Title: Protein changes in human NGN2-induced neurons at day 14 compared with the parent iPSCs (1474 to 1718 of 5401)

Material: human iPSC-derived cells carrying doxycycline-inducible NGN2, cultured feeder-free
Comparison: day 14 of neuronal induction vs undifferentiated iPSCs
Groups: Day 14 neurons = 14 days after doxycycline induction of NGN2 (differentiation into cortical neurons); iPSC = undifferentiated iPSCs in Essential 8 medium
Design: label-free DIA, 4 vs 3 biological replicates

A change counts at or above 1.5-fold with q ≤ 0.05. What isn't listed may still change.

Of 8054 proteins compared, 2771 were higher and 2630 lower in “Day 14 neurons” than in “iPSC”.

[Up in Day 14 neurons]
TUBB2B (Tubulin beta-2B chain) [Q9BVA1] — 6x
ARHGEF10L (Rho guanine nucleotide exchange factor 10-like protein) [Q9HCE6] — 6x
SESTD1 (SEC14 domain and spectrin repeat-containing protein 1) [Q86VW0] — 5.9x
CADM1 (Cell adhesion molecule 1) [Q9BY67] — 5.9x
PODXL2 (Podocalyxin-like protein 2) [Q9NZ53] — 5.9x
HDAC6 (Protein deacetylase HDAC6) [Q9UBN7] — 5.9x
PRKCG (Protein kinase C gamma type) [P05129] — 5.9x
CAMK1D (Calcium/calmodulin-dependent protein kinase type 1D) [Q8IU85] — 5.9x
SERPINI1 (Neuroserpin) [Q99574] — 5.9x
ARL6 (ADP-ribosylation factor-like protein 6) [Q9H0F7] — 5.8x
RAB3D (Ras-related protein Rab-3D) [O95716] — 5.8x
WASF1 (Actin-binding protein WASF1) [Q92558] — 5.8x
SH3BGRL2 (SH3 domain-binding glutamic acid-rich-like protein 2) [Q9UJC5] — 5.8x
FAT3 (Protocadherin Fat 3) [Q8TDW7] — 5.8x
ANKRD13A (Ankyrin repeat domain-containing protein 13A) [Q8IZ07] — 5.8x
SUN2 (SUN domain-containing protein 2) [Q9UH99] — 5.8x
ZHX1 (Zinc fingers and homeoboxes protein 1) [Q9UKY1] — 5.8x
DGKA (Diacylglycerol kinase alpha) [P23743] — 5.8x
EXT1 (Exostosin-1) [Q16394] — 5.8x
PAFAH1B3 (Platelet-activating factor acetylhydrolase IB subunit alpha1) [Q15102] — 5.8x
PICK1 (PRKCA-binding protein) [Q9NRD5] — 5.8x
TRAF3 (TNF receptor-associated factor 3) [Q13114] — 5.7x
UBASH3B (Ubiquitin-associated and SH3 domain-containing protein B) [Q8TF42] — 5.7x
PFN2 (Profilin-2) [P35080] — 5.7x
HECW2 (E3 ubiquitin-protein ligase HECW2) [Q9P2P5] — 5.7x
CAMK1 (Calcium/calmodulin-dependent protein kinase type 1) [Q14012] — 5.6x
PIP4K2B (Phosphatidylinositol 5-phosphate 4-kinase type-2 beta) [P78356] — 5.6x
LIG4 (DNA ligase 4) [P49917] — 5.6x
HSDL1 (Inactive hydroxysteroid dehydrogenase-like protein 1) [Q3SXM5] — 5.6x
DENND2A (DENN domain-containing protein 2A) [Q9ULE3] — 5.6x
TNFAIP2 (Tumor necrosis factor alpha-induced protein 2) [Q03169] — 5.6x
DOCK3 (Dedicator of cytokinesis protein 3) [Q8IZD9] — 5.6x
DYNLT3 (Dynein light chain Tctex-type 3) [P51808] — 5.6x
SLIT2 (Slit homolog 2 protein) [O94813] — 5.5x
GUK1 (Guanylate kinase) [Q16774] — 5.5x
RILPL1 (RILP-like protein 1) [Q5EBL4] — 5.5x
SH3PXD2A (SH3 and PX domain-containing protein 2A) [Q5TCZ1] — 5.5x
AGAP1 (Arf-GAP with GTPase, ANK repeat and PH domain-containing protein 1) [Q9UPQ3] — 5.5x
ALDH5A1 (Succinate-semialdehyde dehydrogenase, mitochondrial) [P51649] — 5.5x
UNC13B (Protein unc-13 homolog B) [O14795] — 5.5x
USP30 (Ubiquitin carboxyl-terminal hydrolase 30) [Q70CQ3] — 5.5x
CYLD (Ubiquitin carboxyl-terminal hydrolase CYLD) [Q9NQC7] — 5.5x
MICAL1 ([F-actin]-monooxygenase MICAL1) [Q8TDZ2] — 5.5x
LRFN3 (Leucine-rich repeat and fibronectin type-III domain-containing protein 3) [Q9BTN0] — 5.4x
ASTN1 (Astrotactin-1) [O14525] — 5.4x
KLHL14 (Kelch-like protein 14) [Q9P2G3] — 5.4x
SLC25A14 (Brain mitochondrial carrier protein 1) [O95258] — 5.4x
TMSB15A/TMSB15B/TMSB15C (Thymosin beta-15A) [P0CG34] — 5.4x
PCDHB2 (Protocadherin beta-2) [Q9Y5E7] — 5.4x
ZNF324B (Zinc finger protein 324B) [Q6AW86] — 5.4x
ARL8A (ADP-ribosylation factor-like protein 8A) [Q96BM9] — 5.4x
TBC1D10A (TBC1 domain family member 10A) [Q9BXI6] — 5.4x
MYCBP2 (E3 ubiquitin-protein ligase MYCBP2) [O75592] — 5.4x
H1-10 (Histone H1.10) [Q92522] — 5.4x
PLD3 (5'-3' exonuclease PLD3) [Q8IV08] — 5.4x
FN3K (Fructosamine-3-kinase) [Q9H479] — 5.4x
CAMK2G (Calcium/calmodulin-dependent protein kinase type II subunit gamma) [Q13555] — 5.3x
PITPNM2 (Membrane-associated phosphatidylinositol transfer protein 2) [Q9BZ72] — 5.3x
FMNL2 (Formin-like protein 2) [Q96PY5] — 5.3x
ANKRD50 (Ankyrin repeat domain-containing protein 50) [Q9ULJ7] — 5.3x
DDHD2 (Triacylglycerol hydrolase DDHD2) [O94830] — 5.3x
CYFIP2 (Cytoplasmic FMR1-interacting protein 2) [Q96F07] — 5.3x
RANBP6 (Ran-binding protein 6) [O60518] — 5.3x
SEZ6L2 (Seizure 6-like protein 2) [Q6UXD5] — 5.3x
CCDC22 (Coiled-coil domain-containing protein 22) [O60826] — 5.2x
TUBB2A (Tubulin beta-2A chain) [Q13885] — 5.2x
BCAS3 (BCAS3 microtubule associated cell migration factor) [Q9H6U6] — 5.2x
C6orf136 (Uncharacterized protein C6orf136) [Q5SQH8] — 5.2x
RNF170 (E3 ubiquitin-protein ligase RNF170) [Q96K19] — 5.2x
IQSEC1 (IQ motif and SEC7 domain-containing protein 1) [Q6DN90] — 5.2x
WIPI1 (WD repeat domain phosphoinositide-interacting protein 1) [Q5MNZ9] — 5.2x
CLYBL (Citramalyl-CoA lyase, mitochondrial) [Q8N0X4] — 5.2x
PLEKHH3 (Pleckstrin homology domain-containing family H member 3) [Q7Z736] — 5.2x
INPP4A (Inositol polyphosphate-4-phosphatase type I A) [Q96PE3] — 5.2x
CLU (Clusterin) [P10909] — 5.2x
PPP1R14A (Protein phosphatase 1 regulatory subunit 14A) [Q96A00] — 5.2x
MAPK8 (Mitogen-activated protein kinase 8) [P45983] — 5.2x
APMAP (Adipocyte plasma membrane-associated protein) [Q9HDC9] — 5.2x
B3GALNT1 (UDP-GalNAc:beta-1,3-N-acetylgalactosaminyltransferase 1) [O75752] — 5.1x
GALC (Galactocerebrosidase) [P54803] — 5.1x
KLHL42 (Kelch-like protein 42) [Q9P2K6] — 5.1x
BTN2A1 (Butyrophilin subfamily 2 member A1) [Q7KYR7] — 5.1x

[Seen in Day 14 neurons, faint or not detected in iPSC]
CCER2 (Coiled-coil domain-containing glutamate-rich protein 2) [I3L3R5] — 4/4 replicates
SYBU (Syntabulin) [Q9NX95] — 4/4 replicates
ATP2B2 (Plasma membrane calcium-transporting ATPase 2) [Q01814] — 4/4 replicates
TMTC2 (Protein O-mannosyl-transferase TMTC2) [Q8N394] — 4/4 replicates
PDE4D (3',5'-cyclic-AMP phosphodiesterase 4D) [Q08499] — 4/4 replicates
SPTBN4 (Spectrin beta chain, non-erythrocytic 4) [Q9H254] — 4/4 replicates
LRP2 (Low-density lipoprotein receptor-related protein 2) [P98164] — 4/4 replicates
DUSP10 (Dual specificity protein phosphatase 10) [Q9Y6W6] — 4/4 replicates
PDZRN3 (E3 ubiquitin-protein ligase PDZRN3) [Q9UPQ7] — 4/4 replicates
TTLL1 (Polyglutamylase complex subunit TTLL1) [O95922] — 4/4 replicates
TRPM4 (Transient receptor potential cation channel subfamily M member 4) [Q8TD43] — 4/4 replicates
CNR1 (Cannabinoid receptor 1) [P21554] — 4/4 replicates
TPGS2 (Tubulin polyglutamylase complex subunit 2) [Q68CL5] — 4/4 replicates
ADGRB1 (Adhesion G protein-coupled receptor B1) [O14514] — 4/4 replicates
ZNF740 (Zinc finger protein 740) [Q8NDX6] — 4/4 replicates
CAPN10 (Calpain-10) [Q9HC96] — 4/4 replicates
PNMA8C (Paraneoplastic antigen-like protein 8C) [A0A1B0GUJ8] — 4/4 replicates
CYP4V2 (Cytochrome P450 4V2) [Q6ZWL3] — 4/4 replicates
MBD2 (Methyl-CpG-binding domain protein 2) [Q9UBB5] — 4/4 replicates
LANCL3 (LanC-like protein 3) [Q6ZV70] — 4/4 replicates
PLCH2 (1-phosphatidylinositol 4,5-bisphosphate phosphodiesterase eta-2) [O75038] — 4/4 replicates
TRIM66 (Tripartite motif-containing protein 66) [O15016] — 4/4 replicates
PCLO (Protein piccolo) [Q9Y6V0] — 4/4 replicates
ADCY5 (Adenylate cyclase type 5) [O95622] — 4/4 replicates
OTUD7A (OTU domain-containing protein 7A) [Q8TE49] — 4/4 replicates
SLC36A1 (Proton-coupled amino acid transporter 1) [Q7Z2H8] — 4/4 replicates
MDGA2 (MAM domain-containing glycosylphosphatidylinositol anchor protein 2) [Q7Z553] — 4/4 replicates
AKR1C2 (Aldo-keto reductase family 1 member C2) [P52895] — 4/4 replicates
DENND1B (DENN domain-containing protein 1B) [Q6P3S1] — 4/4 replicates
CCDC136 (Coiled-coil domain-containing protein 136) [Q96JN2] — 4/4 replicates
TBC1D14 (TBC1 domain family member 14) [Q9P2M4] — 4/4 replicates
MPPED2 (Metallophosphoesterase MPPED2) [Q15777] — 4/4 replicates
NUDT18 (8-oxo-dGDP phosphatase NUDT18) [Q6ZVK8] — 4/4 replicates
SGSM2 (Small G protein signaling modulator 2) [O43147] — 4/4 replicates
KLHDC8B (Kelch domain-containing protein 8B) [Q8IXV7] — 4/4 replicates
C1QL1 (C1q-related factor) [O75973] — 4/4 replicates
ARHGEF17 (Rho guanine nucleotide exchange factor 17) [Q96PE2] — 4/4 replicates
PAPPA2 (Pappalysin-2) [Q9BXP8] — 4/4 replicates
GDPD5 (Glycerophosphodiester phosphodiesterase domain-containing protein 5) [Q8WTR4] — 4/4 replicates
CYP46A1 (Cholesterol 24-hydroxylase) [Q9Y6A2] — 4/4 replicates
FJX1 (Four-jointed box protein 1) [Q86VR8] — 4/4 replicates
TTLL7 (Tubulin polyglutamylase TTLL7) [Q6ZT98] — 4/4 replicates
VWA5B2 (von Willebrand factor A domain-containing protein 5B2) [Q8N398] — 4/4 replicates
TULP4 (Tubby-related protein 4) [Q9NRJ4] — 4/4 replicates
ZNF385D (Zinc finger protein 385D) [Q9H6B1] — 4/4 replicates
OPHN1 (Oligophrenin-1) [O60890] — 4/4 replicates
CHKB (Choline/ethanolamine kinase) [Q9Y259] — 4/4 replicates
NEUROG2 (Neurogenin-2) [Q9H2A3] — 4/4 replicates
RFX5 (DNA-binding protein RFX5) [P48382] — 4/4 replicates
WDR17 (WD repeat-containing protein 17) [Q8IZU2] — 4/4 replicates
SLC4A4 (Electrogenic sodium bicarbonate cotransporter 1) [Q9Y6R1] — 4/4 replicates
PTPRR (Receptor-type tyrosine-protein phosphatase R) [Q15256] — 4/4 replicates
SCRT2 (Transcriptional repressor scratch 2) [Q9NQ03] — 4/4 replicates
HRC (Sarcoplasmic reticulum histidine-rich calcium-binding protein) [P23327] — 4/4 replicates
SRRM3 (Serine/arginine repetitive matrix protein 3) [A6NNA2] — 4/4 replicates
TLL1 (Tolloid-like protein 1) [O43897] — 4/4 replicates
REV3L (DNA polymerase zeta catalytic subunit) [O60673] — 4/4 replicates
PTPRN (Receptor-type tyrosine-protein phosphatase-like N) [Q16849] — 4/4 replicates
SMOC1 (SPARC-related modular calcium-binding protein 1) [Q9H4F8] — 4/4 replicates
CLIP3 (CAP-Gly domain-containing linker protein 3) [Q96DZ5] — 4/4 replicates
GUCY1A1 (Guanylate cyclase soluble subunit alpha-1) [Q02108] — 4/4 replicates
PIK3R3 (Phosphatidylinositol 3-kinase regulatory subunit gamma) [Q92569] — 4/4 replicates
PCDHB15 (Protocadherin beta-15) [Q9Y5E8] — 4/4 replicates
SEMA4F (Semaphorin-4F) [O95754] — 4/4 replicates
DNAAF9 (Dynein axonemal assembly factor 9) [Q5TEA3] — 4/4 replicates
EFCAB7 (EF-hand calcium-binding domain-containing protein 7) [A8K855] — 4/4 replicates
ADRA2A (Alpha-2A adrenergic receptor) [P08913] — 4/4 replicates
TMEM62 (Transmembrane protein 62) [Q0P6H9] — 4/4 replicates
DUSP8 (Dual specificity protein phosphatase 8) [Q13202] — 4/4 replicates
BMPER (BMP-binding endothelial regulator protein) [Q8N8U9] — 4/4 replicates
CCDC120 (Coiled-coil domain-containing protein 120) [Q96HB5] — 4/4 replicates
PRSS23 (Serine protease 23) [O95084] — 4/4 replicates
PTPDC1 (Protein tyrosine phosphatase domain-containing protein 1) [A2A3K4] — 4/4 replicates
DENND5A (DENN domain-containing protein 5A) [Q6IQ26] — 4/4 replicates
DNER (Delta and Notch-like epidermal growth factor-related receptor) [Q8NFT8] — 4/4 replicates
CDKN2D (Cyclin-dependent kinase 4 inhibitor D) [P55273] — 4/4 replicates
TLNRD1 (Talin rod domain-containing protein 1) [Q9H1K6] — 4/4 replicates
BRINP3 (BMP/retinoic acid-inducible neural-specific protein 3) [Q76B58] — 4/4 replicates
ALK (ALK tyrosine kinase receptor) [Q9UM73] — 4/4 replicates
RHOQ (Rho-related GTP-binding protein RhoQ) [P17081] — 4/4 replicates
DENND4A (C-myc promoter-binding protein) [Q7Z401] — 4/4 replicates

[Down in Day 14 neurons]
ZNF281 (Zinc finger protein 281) [Q9Y2X9] — 4.1x
RECQL5 (ATP-dependent DNA helicase Q5) [O94762] — 4.1x
NACA (Nascent polypeptide-associated complex subunit alpha, muscle-specific form) [E9PAV3] — 4.1x
EMG1 (Ribosomal RNA small subunit methyltransferase NEP1) [Q92979] — 4.1x
FTSJ3 (pre-rRNA 2'-O-ribose RNA methyltransferase FTSJ3) [Q8IY81] — 4.1x
RARA (Retinoic acid receptor alpha) [P10276] — 4.1x
RNASEH2A (Ribonuclease H2 subunit A) [O75792] — 4.1x
CD320 (CD320 antigen) [Q9NPF0] — 4.1x
SPINT2 (Kunitz-type protease inhibitor 2) [O43291] — 4.1x
DDX10 (Probable ATP-dependent RNA helicase DDX10) [Q13206] — 4x
ARNT (Aryl hydrocarbon receptor nuclear translocator) [P27540] — 4x
MTREX (Exosome RNA helicase MTR4) [P42285] — 4x
DSCC1 (Sister chromatid cohesion protein DCC1) [Q9BVC3] — 4x
USP1 (Ubiquitin carboxyl-terminal hydrolase 1) [O94782] — 4x
UTP3 (Something about silencing protein 10) [Q9NQZ2] — 4x
HLTF (Helicase-like transcription factor) [Q14527] — 4x
DNAAF2 (Protein kintoun) [Q9NVR5] — 4x
NIP7 (60S ribosome subunit biogenesis protein NIP7 homolog) [Q9Y221] — 4x
PCNA (Proliferating cell nuclear antigen) [P12004] — 4x
MIS18BP1 (Mis18-binding protein 1) [Q6P0N0] — 4x
SPINDOC (Spindlin interactor and repressor of chromatin-binding protein) [Q9BUA3] — 4x
PPAN (Suppressor of SWI4 1 homolog) [Q9NQ55] — 3.9x
PSMG1 (Proteasome assembly chaperone 1) [O95456] — 3.9x
PSMG2 (Proteasome assembly chaperone 2) [Q969U7] — 3.9x
P3H4 (Endoplasmic reticulum protein SC65) [Q92791] — 3.9x
PHF3 (PHD finger protein 3) [Q92576] — 3.9x
NCL (Nucleolin) [P19338] — 3.9x
MAPKAPK3 (MAP kinase-activated protein kinase 3) [Q16644] — 3.9x
DNMT3A (DNA (cytosine-5)-methyltransferase 3A) [Q9Y6K1] — 3.9x
CHTF8 (Chromosome transmission fidelity protein 8 homolog) [P0CG13] — 3.9x
KNTC1 (Kinetochore-associated protein 1) [P50748] — 3.9x
SLC6A6 (Sodium- and chloride-dependent taurine transporter) [P31641] — 3.9x
KIF15 (Kinesin-like protein KIF15) [Q9NS87] — 3.9x
GLI2 (Zinc finger protein GLI2) [P10070] — 3.9x
STAG2 (Cohesin subunit SA-2) [Q8N3U4] — 3.9x
NCAPG (Condensin complex subunit 3) [Q9BPX3] — 3.8x
NCAPH (Condensin complex subunit 2) [Q15003] — 3.8x
ZRANB3 (DNA annealing helicase and endonuclease ZRANB3) [Q5FWF4] — 3.8x
SFRP1 (Secreted frizzled-related protein 1) [Q8N474] — 3.8x
N4BP3 (NEDD4-binding protein 3) [O15049] — 3.8x
SOX2 (Transcription factor SOX-2) [P48431] — 3.8x
SALL2 (Sal-like protein 2) [Q9Y467] — 3.8x
DNAAF5 (Dynein axonemal assembly factor 5) [Q86Y56] — 3.8x
PARD3 (Partitioning defective 3 homolog) [Q8TEW0] — 3.8x
ZWILCH (Protein zwilch homolog) [Q9H900] — 3.8x
KIFC1 (Kinesin-like protein KIFC1) [Q9BW19] — 3.8x
DNTTIP2 (Deoxynucleotidyltransferase terminal-interacting protein 2) [Q5QJE6] — 3.8x
POLR2D (DNA-directed RNA polymerase II subunit RPB4) [O15514] — 3.8x
SLC1A5 (Neutral amino acid transporter B(0)) [Q15758] — 3.8x
PRDX6 (Peroxiredoxin-6) [P30041] — 3.8x
RAVER2 (Ribonucleoprotein PTB-binding 2) [Q9HCJ3] — 3.8x
RMI1 (RecQ-mediated genome instability protein 1) [Q9H9A7] — 3.8x
FADS2 (Acyl-CoA 6-desaturase) [O95864] — 3.8x
BEND3 (BEN domain-containing protein 3) [Q5T5X7] — 3.8x
ZHX2 (Zinc fingers and homeoboxes protein 2) [Q9Y6X8] — 3.8x
PHAX (Phosphorylated adapter RNA export protein) [Q9H814] — 3.8x
SBNO1 (Protein strawberry notch homolog 1) [A3KN83] — 3.7x
RPS21 (Small ribosomal subunit protein eS21) [P63220] — 3.7x
RIPK2 (Receptor-interacting serine/threonine-protein kinase 2) [O43353] — 3.7x
KIAA1217 (Sickle tail protein homolog) [Q5T5P2] — 3.7x
SIPA1L1 (Signal-induced proliferation-associated 1-like protein 1) [O43166] — 3.7x
NOP14 (Nucleolar protein 14) [P78316] — 3.7x
POGLUT3 (Protein O-glucosyltransferase 3) [Q7Z4H8] — 3.7x
PXDN (Peroxidasin homolog) [Q92626] — 3.7x
EPB41L2 (Band 4.1-like protein 2) [O43491] — 3.7x
YTHDF2 (YTH domain-containing family protein 2) [Q9Y5A9] — 3.7x
POLE3 (DNA polymerase epsilon subunit 3) [Q9NRF9] — 3.7x
MYBBP1A (Myb-binding protein 1A) [Q9BQG0] — 3.7x
AAMDC (Mth938 domain-containing protein) [Q9H7C9] — 3.7x
TIMM13 (Mitochondrial import inner membrane translocase subunit Tim13) [Q9Y5L4] — 3.7x
MOV10 (Helicase MOV-10) [Q9HCE1] — 3.7x
SH3BP1 (SH3 domain-binding protein 1) [Q9Y3L3] — 3.7x
PLBD1 (Phospholipase B-like 1) [Q6P4A8] — 3.7x
MCM7 (DNA replication licensing factor MCM7) [P33993] — 3.7x
DNAJB6 (DnaJ homolog subfamily B member 6) [O75190] — 3.7x
SPOUT1 (28S rRNA (uridine-N(3))-methyltransferase) [Q5T280] — 3.7x
GPX8 (Probable glutathione peroxidase 8) [Q8TED1] — 3.7x
LIMD1 (LIM domain-containing protein 1) [Q9UGP4] — 3.7x
RPS29 (Small ribosomal subunit protein uS14) [P62273] — 3.7x
RIOX2 (Ribosomal oxygenase 2) [Q8IUF8] — 3.7x
TMF1 (TATA element modulatory factor) [P82094] — 3.7x
ARID3B (AT-rich interactive domain-containing protein 3B) [Q8IVW6] — 3.6x